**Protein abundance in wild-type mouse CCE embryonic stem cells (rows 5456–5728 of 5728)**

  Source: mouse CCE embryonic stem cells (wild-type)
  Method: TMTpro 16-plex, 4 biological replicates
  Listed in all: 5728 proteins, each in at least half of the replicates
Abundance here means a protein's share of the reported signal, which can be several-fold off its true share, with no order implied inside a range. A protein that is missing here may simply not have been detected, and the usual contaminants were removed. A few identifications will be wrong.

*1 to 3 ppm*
  Arhgdib
  Atp8a1
  Atxn1l
  Bltp1
  Cavin1
  Ccdc92
  Cdr2
  Cep135
  Cers4
  Cmtm6
  Cop1
  Dazl
  Dcxr
  Def8
  Dennd2b
  Elmo1
  Fbxl14
  Fchsd1
  Ferry3
  Gorasp1
  Herpud1
  Ino80
  Iqsec1
  Itgb3
  Itgb5
  Kazn
  Kif18a
  Lmbrd1
  Lrch2
  Mak16
  Mettl8
  Nf1
  Nktr
  Nt5dc3
  Ntaq1
  Nucb2
  Numb
  Pacrgl
  Pan3
  Pde4d
  Pkmyt1
  Plekho2
  Ppp1r21
  Psmd10
  Ptk2b
  R3hdm4
  Rad51c
  Retreg2
  Rhpn2
  Sgpp1
  Sh2b3
  Slx4
  Stim2
  Stx18
  Syne4
  Tmem50b
  Tmlhe
  Triml1
  Tspyl1
  Ubp1
  Ubxn8

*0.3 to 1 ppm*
  Abi3
  Acad10
  Adcy9
  Aen
  Aida
  Alkbh1
  Ap1s2
  Arhgef17
  Arid4a
  Arl13b
  Atn1
  Atp9a
  Atrip
  Axin1
  Azi2
  B3gat3
  Baz2b
  Bbs9
  Bcl2l1
  Bloc1s5
  Bltp3b
  Blzf1
  Bmp2k
  Brip1
  Brms1
  Brpf3
  Brwd1
  Camk2d
  Camkmt
  Ccn1
  Cenps
  Cenpv
  Cep104
  Cep68
  Clcn2
  Clstn1
  COA4
  Coprs
  Cox4i2
  Ctdspl2
  Ctif
  Ctsa
  Cybc1
  Dennd1b
  Dhrs13
  Dnajb14
  Dnajc12
  Dnajc25
  Dop1b
  Dpp8
  Eeig1
  Eif2ak1
  Emsy
  Epm2aip1
  Ercc5
  Fam117b
  Fbxo31
  Fbxo9
  Fem1al
  Fgd1
  Fgfr1op2
  Fhad1
  Frs2
  Fsaf1
  Galm
  Garem1
  Glce
  Gorab
  Grhl2
  Grik3
  Gsdma
  Hacl1
  Homer1
  Hormad1
  Hps1
  Hps5
  Hsd17b7
  Htra1
  Ice2
  Ift57
  Ift88
  Ilrun
  Inpp4a
  Itprid2
  Kat14
  Katnal1
  Kmt2c
  Lamb1
  Lsm3
  Mageb16
  Map2
  Map2k7
  Map3k5
  Map4k1
  Map4k5
  Map7d2
  Marchf7
  Mblac1
  Med13l
  Med24
  Miga2
  Mterf4
  Mtif3
  Nadk
  Napepld
  Nck2
  Ndufaf4
  Nectin3
  Nek1
  Nfatc3
  Ngfr
  Ninl
  Nlrc4
  Nphp4
  Obi1
  P4htm
  Pcsk5
  Pdzd4
  Pdzd8
  Phospho1
  Pls1
  Polr3d
  Polr3g
  Prelid2
  Prex1
  Ptpn13
  Q922C1 – Uncharacterized protein C19orf44 homolog
  Rad54b
  Raet1a
  Rbm20
  Rdh14
  Recql4
  Relb
  Rfx3
  Rgl2
  Rnf115
  Rnf149
  Rnf168
  Rps6kc1
  Rsbn1
  Rttn
  Saysd1
  Scap
  Sesn1
  Setdb2
  Sgsm3
  Sik1
  Sipa1
  Six4
  Slc38a7
  Smyd4
  Snx8
  Spg11
  Sphk2
  Spry2
  Ssx2ip
  Stk31
  Suox
  Syap1
  Tab1
  Tbc1d22a
  Tcf12
  Tenm3
  Tesk2
  Thap12
  Tinf2
  Tmc6
  Tmem115
  Tmem237
  Tmub1
  Tnip2
  Trim41
  Tst
  Ttll4
  Tysnd1
  Usp42
  Yju2
  Zbtb45
  Zbtb9
  Zdhhc20
  Zfp646
  Zmat3
  Znf148
  Znf277
  Zzz3

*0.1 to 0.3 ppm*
  Ccdc61
  Cmtr2
  Col4a1
  Dcaf6
  Dclre1c
  Fbxl15
  Frmd4a
  Gamt
  Klf16
  Lpp
  Mypn
  Pi4k2b
  Plekhj1
  Ppm1j
  Rab28
  Ralgapa2
  Rfx1
  Snx24
  Specc1
  Tom1l2
  Trit1
  Usp33
  Vps37c
  Zfx
  Znf496
  Zranb3

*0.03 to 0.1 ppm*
  Rnf111